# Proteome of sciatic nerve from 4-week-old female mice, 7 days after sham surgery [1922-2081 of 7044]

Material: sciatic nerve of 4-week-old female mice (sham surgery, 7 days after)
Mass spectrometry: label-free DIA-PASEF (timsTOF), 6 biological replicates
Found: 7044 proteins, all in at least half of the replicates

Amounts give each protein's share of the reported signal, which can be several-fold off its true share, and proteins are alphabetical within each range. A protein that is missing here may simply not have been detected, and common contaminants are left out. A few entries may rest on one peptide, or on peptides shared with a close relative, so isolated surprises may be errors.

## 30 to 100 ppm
{"gene": "Abhd14b", "accession": "Q8VCR7", "name": "Putative protein-lysine deacylase ABHD14B"}
{"gene": "Ablim1", "accession": "Q8K4G5", "name": "Actin-binding LIM protein 1"}
{"gene": "Adam23", "accession": "Q9R1V7", "name": "Disintegrin and metalloproteinase domain-containing protein 23"}
{"gene": "Adss1", "accession": "P28650", "name": "Adenylosuccinate synthetase isozyme 1"}
{"gene": "Agfg1", "accession": "Q8K2K6", "name": "Arf-GAP domain and FG repeat-containing protein 1"}
{"gene": "Aimp1", "accession": "P31230", "name": "Aminoacyl tRNA synthase complex-interacting multifunctional protein 1"}
{"gene": "Ak2", "accession": "Q9WTP6", "name": "Adenylate kinase 2, mitochondrial"}
{"gene": "Akr1b7/Akr1b8", "accession": "P21300", "name": "Aldo-keto reductase family 1 member B7"}
{"gene": "Aldh3b1/Aldh3b2/Aldh3b3", "accession": "Q80VQ0", "name": "Aldehyde dehydrogenase family 3 member B1"}
{"gene": "Ano6", "accession": "Q6P9J9", "name": "Anoctamin-6"}
{"gene": "Anp32e", "accession": "P97822", "name": "Acidic leucine-rich nuclear phosphoprotein 32 family member E"}
{"gene": "Apeh", "accession": "Q8R146", "name": "Acylamino-acid-releasing enzyme"}
{"gene": "Apool", "accession": "Q78IK4", "name": "MICOS complex subunit Mic27"}
{"gene": "Appl1", "accession": "Q8K3H0", "name": "DCC-interacting protein 13-alpha"}
{"gene": "Arhgef10", "accession": "Q8C033", "name": "Rho guanine nucleotide exchange factor 10"}
{"gene": "Arhgef17", "accession": "Q80U35", "name": "Rho guanine nucleotide exchange factor 17"}
{"gene": "Arpin", "accession": "Q9D0A3", "name": "Arpin"}
{"gene": "Atad1", "accession": "Q9D5T0", "name": "Outer mitochondrial transmembrane helix translocase"}
{"gene": "Atp1b2", "accession": "P14231", "name": "Sodium/potassium-transporting ATPase subunit beta-2"}
{"gene": "Atp2b2", "accession": "Q9R0K7", "name": "Plasma membrane calcium-transporting ATPase 2"}
{"gene": "Atp6v0a1", "accession": "Q9Z1G4", "name": "V-type proton ATPase 116 kDa subunit a 1"}
{"gene": "Atp6v1d", "accession": "P57746", "name": "V-type proton ATPase subunit D"}
{"gene": "Atp6v1g1", "accession": "Q9CR51", "name": "V-type proton ATPase subunit G 1"}
{"gene": "Azgp1", "accession": "Q64726", "name": "Zinc-alpha-2-glycoprotein"}
{"gene": "Bpgm", "accession": "P15327", "name": "Bisphosphoglycerate mutase"}
{"gene": "Bzw1", "accession": "Q9CQC6", "name": "eIF5-mimic protein 2"}
{"gene": "Cacybp", "accession": "Q9CXW3", "name": "Calcyclin-binding protein"}
{"gene": "Cadm1", "accession": "Q8R5M8", "name": "Cell adhesion molecule 1"}
{"gene": "Calca", "accession": "Calca", "name": ""}
{"gene": "Cask", "accession": "O70589", "name": "Peripheral plasma membrane protein CASK"}
{"gene": "Cbfb", "accession": "Q08024", "name": "Core-binding factor subunit beta"}
{"gene": "Ccdc6", "accession": "D3YZP9", "name": "Coiled-coil domain-containing protein 6"}
{"gene": "Cd55", "accession": "Q61475", "name": "Complement decay-accelerating factor, GPI-anchored"}
{"gene": "Cdh13", "accession": "Q9WTR5", "name": "Cadherin-13"}
{"gene": "Cdh2", "accession": "P15116", "name": "Cadherin-2"}
{"gene": "Cdv3", "accession": "Q4VAA2", "name": "Protein CDV3"}
{"gene": "Celf2", "accession": "Q9Z0H4", "name": "CUGBP Elav-like family member 2"}
{"gene": "Chat", "accession": "Q03059", "name": "Choline O-acetyltransferase"}
{"gene": "Chmp1a", "accession": "Q921W0", "name": "Charged multivesicular body protein 1a"}
{"gene": "Clint1", "accession": "Q99KN9", "name": "Clathrin interactor 1"}
{"gene": "Coro7", "accession": "Q9D2V7", "name": "Coronin-7"}
{"gene": "Cox7b", "accession": "P56393", "name": "Cytochrome c oxidase subunit 7B, mitochondrial"}
{"gene": "Cyp51a1", "accession": "Q8K0C4", "name": "Lanosterol 14-alpha demethylase"}
{"gene": "Dgkz", "accession": "Q80UP3", "name": "Diacylglycerol kinase zeta"}
{"gene": "Dhrs7", "accession": "Q9CXR1", "name": "Dehydrogenase/reductase SDR family member 7"}
{"gene": "Dhx36", "accession": "Q8VHK9", "name": "ATP-dependent DNA/RNA helicase DHX36"}
{"gene": "Dlg1", "accession": "Q811D0", "name": "Disks large homolog 1"}
{"gene": "Dnajc2", "accession": "P54103", "name": "DnaJ homolog subfamily C member 2"}
{"gene": "Dpysl4", "accession": "O35098", "name": "Dihydropyrimidinase-related protein 4"}
{"gene": "Dync1i1", "accession": "O88485", "name": "Cytoplasmic dynein 1 intermediate chain 1"}
{"gene": "Ebp", "accession": "P70245", "name": "3-beta-hydroxysteroid-Delta(8),Delta(7)-isomerase"}
{"gene": "Echdc1", "accession": "Q9D9V3", "name": "Ethylmalonyl-CoA decarboxylase"}
{"gene": "Eea1", "accession": "Q8BL66", "name": "Early endosome antigen 1"}
{"gene": "Eif2s2", "accession": "Q99L45", "name": "Eukaryotic translation initiation factor 2 subunit 2"}
{"gene": "Eif4e", "accession": "P63073", "name": "Eukaryotic translation initiation factor 4E"}
{"gene": "Elmo1/Elmo2", "accession": "Q8BPU7", "name": "Engulfment and cell motility protein 1"}
{"gene": "Emc1", "accession": "Q8C7X2", "name": "ER membrane protein complex subunit 1"}
{"gene": "Exoc4", "accession": "O35382", "name": "Exocyst complex component 4"}
{"gene": "FAM120A", "accession": "Q6A0A9", "name": "Constitutive coactivator of PPAR-gamma-like protein 1"}
{"gene": "Fermt3", "accession": "Q8K1B8", "name": "Fermitin family homolog 3"}
{"gene": "Fis1", "accession": "Q9CQ92", "name": "Mitochondrial fission 1 protein"}
{"gene": "Fkbp8", "accession": "O35465", "name": "Peptidyl-prolyl cis-trans isomerase FKBP8"}
{"gene": "Fmnl1/Fmnl2", "accession": "Q9JL26", "name": "Formin-like protein 1"}
{"gene": "Fut8", "accession": "Q9WTS2", "name": "Alpha-(1,6)-fucosyltransferase"}
{"gene": "Fxyd1", "accession": "Q9Z239", "name": "Phospholemman"}
{"gene": "G3bp1", "accession": "P97855", "name": "Ras GTPase-activating protein-binding protein 1"}
{"gene": "Gbe1", "accession": "Q9D6Y9", "name": "1,4-alpha-glucan-branching enzyme"}
{"gene": "Glrx", "accession": "Q9QUH0", "name": "Glutaredoxin-1"}
{"gene": "Gpc4/Gpc6", "accession": "P51655", "name": "Glypican-4"}
{"gene": "Gpc6", "accession": "Q9R087", "name": "Glypican-6"}
{"gene": "Gstt1", "accession": "Q64471", "name": "Glutathione S-transferase theta-1"}
{"gene": "Hint3", "accession": "Q9CPS6", "name": "Adenosine 5'-monophosphoramidase HINT3"}
{"gene": "Hnrnpul1", "accession": "Q8VDM6", "name": "Heterogeneous nuclear ribonucleoprotein U-like protein 1"}
{"gene": "Hspb8", "accession": "Q9JK92", "name": "Heat shock protein beta-8"}
{"gene": "Iah1", "accession": "Q9DB29", "name": "Isoamyl acetate-hydrolyzing esterase 1 homolog"}
{"gene": "Ifitm3", "accession": "Q9CQW9", "name": "Interferon-induced transmembrane protein 3"}
{"gene": "Ilf3", "accession": "Q9Z1X4", "name": "Interleukin enhancer-binding factor 3"}
{"gene": "Itga1", "accession": "Q3V3R4", "name": "Integrin alpha-1"}
{"gene": "Itgb2", "accession": "P11835", "name": "Integrin beta-2"}
{"gene": "Itgb3", "accession": "O54890", "name": "Integrin beta-3"}
{"gene": "Itpka", "accession": "Q8R071", "name": "Inositol-trisphosphate 3-kinase A"}
{"gene": "Itpr1/Itpr2/Itpr3", "accession": "P11881", "name": "Inositol 1,4,5-trisphosphate-gated calcium channel ITPR1"}
{"gene": "Kank2", "accession": "Q8BX02", "name": "KN motif and ankyrin repeat domain-containing protein 2"}
{"gene": "Lamtor1", "accession": "Q9CQ22", "name": "Ragulator complex protein LAMTOR1"}
{"gene": "Lars2", "accession": "Q8VDC0", "name": "Probable leucine--tRNA ligase, mitochondrial"}
{"gene": "Letm1", "accession": "Q9Z2I0", "name": "Mitochondrial proton/calcium exchanger protein"}
{"gene": "Lrpprc", "accession": "Q6PB66", "name": "Leucine-rich PPR motif-containing protein, mitochondrial"}
{"gene": "Macf1", "accession": "Macf1", "name": ""}
{"gene": "Mark1/Mark2/Mark3/…", "accession": "Q8VHJ5", "name": "Serine/threonine-protein kinase MARK1"}
{"gene": "Mdp1", "accession": "Q9D967", "name": "Magnesium-dependent phosphatase 1"}
{"gene": "Mfap4", "accession": "Q9D1H9", "name": "Microfibril-associated glycoprotein 4"}
{"gene": "Mob4", "accession": "Q6PEB6", "name": "MOB-like protein phocein"}
{"gene": "Mrc2", "accession": "Q64449", "name": "C-type mannose receptor 2"}
{"gene": "Mthfd1l", "accession": "Q3V3R1", "name": "Monofunctional C1-tetrahydrofolate synthase, mitochondrial"}
{"gene": "Mtmr2", "accession": "Q9Z2D1", "name": "Phosphatidylinositol-3,5-bisphosphate 3-phosphatase MTMR2"}
{"gene": "Myl9", "accession": "Q9CQ19", "name": "Myosin regulatory light polypeptide 9"}
{"gene": "Naa15", "accession": "Q80UM3", "name": "N-alpha-acetyltransferase 15, NatA auxiliary subunit"}
{"gene": "Napb", "accession": "P28663", "name": "Beta-soluble NSF attachment protein"}
{"gene": "Nedd8", "accession": "P29595", "name": "Ubiquitin-like protein NEDD8"}
{"gene": "Nek7", "accession": "Q9ES74", "name": "Serine/threonine-protein kinase Nek7"}
{"gene": "Npc1", "accession": "O35604", "name": "NPC intracellular cholesterol transporter 1"}
{"gene": "Nqo1", "accession": "Q64669", "name": "NAD(P)H dehydrogenase [quinone] 1"}
{"gene": "Nrbp2", "accession": "Q91V36", "name": "Nuclear receptor-binding protein 2"}
{"gene": "Nudcd2", "accession": "Q9CQ48", "name": "NudC domain-containing protein 2"}
{"gene": "Numa1", "accession": "E9Q7G0", "name": "Nuclear mitotic apparatus protein 1"}
{"gene": "Oplah", "accession": "Q8K010", "name": "5-oxoprolinase"}
{"gene": "P3h1", "accession": "Q3V1T4", "name": "Prolyl 3-hydroxylase 1"}
{"gene": "Pccb", "accession": "Q99MN9", "name": "Propionyl-CoA carboxylase beta chain, mitochondrial"}
{"gene": "Pcyox1l", "accession": "Q8C7K6", "name": "Prenylcysteine oxidase 1-like"}
{"gene": "Phyhipl", "accession": "Q8BGT8", "name": "Phytanoyl-CoA hydroxylase-interacting protein-like"}
{"gene": "Pitrm1", "accession": "Q8K411", "name": "Presequence protease, mitochondrial"}
{"gene": "Plac8", "accession": "Q9JI48", "name": "Placenta-specific gene 8 protein"}
{"gene": "Ppm1b", "accession": "P36993", "name": "Protein phosphatase 1B"}
{"gene": "Ppp1cc", "accession": "P63087", "name": "Serine/threonine-protein phosphatase PP1-gamma catalytic subunit"}
{"gene": "Ppp1r12a/Ppp1r12b", "accession": "Q9DBR7", "name": "Protein phosphatase 1 regulatory subunit 12A"}
{"gene": "Ppp1r18", "accession": "Q8BQ30", "name": "Phostensin"}
{"gene": "Ppp1r21", "accession": "Q3TDD9", "name": "Protein phosphatase 1 regulatory subunit 21"}
{"gene": "Prmt1", "accession": "Q9JIF0", "name": "Protein arginine N-methyltransferase 1"}
{"gene": "Prrx1", "accession": "P63013", "name": "Paired mesoderm homeobox protein 1"}
{"gene": "Psmf1", "accession": "Q8BHL8", "name": "Proteasome inhibitor PI31 subunit"}
{"gene": "Pter", "accession": "Q60866", "name": "N-acetyltaurine hydrolase"}
{"gene": "Rab22a/Rab31", "accession": "P35285", "name": "Ras-related protein Rab-22A"}
{"gene": "Rhoc", "accession": "Q62159", "name": "Rho-related GTP-binding protein RhoC"}
{"gene": "Rnps1", "accession": "Q99M28", "name": "RNA-binding protein with serine-rich domain 1"}
{"gene": "RtcA", "accession": "Q9D7H3", "name": "RNA 3'-terminal phosphate cyclase"}
{"gene": "S100a9", "accession": "P31725", "name": "Protein S100-A9"}
{"gene": "Scamp2", "accession": "Q9ERN0", "name": "Secretory carrier-associated membrane protein 2"}
{"gene": "Scamp3", "accession": "O35609", "name": "Secretory carrier-associated membrane protein 3"}
{"gene": "Sec61g", "accession": "P60060", "name": "Protein transport protein Sec61 subunit gamma"}
{"gene": "Sec62", "accession": "Q8BU14", "name": "Translocation protein SEC62"}
{"gene": "Septin5", "accession": "Q9Z2Q6", "name": "Septin-5"}
{"gene": "Sirpa", "accession": "P97797", "name": "Tyrosine-protein phosphatase non-receptor type substrate 1"}
{"gene": "Slc1a5", "accession": "P51912", "name": "Neutral amino acid transporter B(0)"}
{"gene": "Slk", "accession": "O54988", "name": "STE20-like serine/threonine-protein kinase"}
{"gene": "Sntb2", "accession": "Q61235", "name": "Beta-2-syntrophin"}
{"gene": "Spag9", "accession": "Q58A65", "name": "C-Jun-amino-terminal kinase-interacting protein 4"}
{"gene": "Srl", "accession": "Q7TQ48", "name": "Sarcalumenin"}
{"gene": "Srp14", "accession": "P16254", "name": "Signal recognition particle 14 kDa protein"}
{"gene": "Stk3/Stk4", "accession": "Q9JI10", "name": "Serine/threonine-protein kinase 3"}
{"gene": "Stoml2", "accession": "Q99JB2", "name": "Stomatin-like protein 2, mitochondrial"}
{"gene": "Syp", "accession": "Q62277", "name": "Synaptophysin"}
{"gene": "Tap2", "accession": "P36371", "name": "Antigen peptide transporter 2"}
{"gene": "Them5", "accession": "Q9CQJ0", "name": "Acyl-coenzyme A thioesterase THEM5"}
{"gene": "Tinagl1", "accession": "Q99JR5", "name": "Tubulointerstitial nephritis antigen-like"}
{"gene": "Tm9sf2", "accession": "P58021", "name": "Transmembrane 9 superfamily member 2"}
{"gene": "Tmem19", "accession": "Q91W52", "name": "Transmembrane protein 19"}
{"gene": "Tmem30a", "accession": "Q8VEK0", "name": "Cell cycle control protein 50A"}
{"gene": "Tnpo1/Tnpo2", "accession": "Q8BFY9", "name": "Transportin-1"}
{"gene": "Tollip", "accession": "Q9QZ06", "name": "Toll-interacting protein"}
{"gene": "Trappc6b", "accession": "Q9D289", "name": "Trafficking protein particle complex subunit 6B"}
{"gene": "Ttl", "accession": "P38585", "name": "Tubulin--tyrosine ligase"}
{"gene": "Uba5", "accession": "Q8VE47", "name": "Ubiquitin-like modifier-activating enzyme 5"}
{"gene": "Ube2d1", "accession": "P61080", "name": "Ubiquitin-conjugating enzyme E2 D1"}
{"gene": "Ube2o", "accession": "Q6ZPJ3", "name": "(E3-independent) E2 ubiquitin-conjugating enzyme UBE2O"}
{"gene": "Ubxn1", "accession": "Q922Y1", "name": "UBX domain-containing protein 1"}
{"gene": "Usp7", "accession": "Q6A4J8", "name": "Ubiquitin carboxyl-terminal hydrolase 7"}
{"gene": "Vps25", "accession": "Q9CQ80", "name": "Vacuolar protein-sorting-associated protein 25"}
{"gene": "Vps4a/Vps4b", "accession": "Q8VEJ9", "name": "Vacuolar protein sorting-associated protein 4A"}
{"gene": "Vps4b", "accession": "P46467", "name": "Vacuolar protein sorting-associated protein 4B"}
{"gene": "Vps50", "accession": "Q8CI71", "name": "Syndetin"}